# Chlorocebus sabaeus VGF (VGF nerve growth factor inducible)

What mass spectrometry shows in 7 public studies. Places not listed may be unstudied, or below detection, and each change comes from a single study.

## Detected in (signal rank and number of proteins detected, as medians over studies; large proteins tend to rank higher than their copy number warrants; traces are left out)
• Vero E6 cells (Chlorocebus sabaeus with Severe acute respiratory syndrome coronavirus 2)  no. 390 of 2900 (6 studies, 130 to 3400)
• COS-7 cells  no. 1700 of 7900 (1 study)
• Vero E6 cells  no. 1600 of 5100 (2 studies, 650 to 2500)

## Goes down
• SARS-CoV-2 infection (24 h) vs mock, in Vero E6 African green monkey kidney cells: 1.5x (n=3)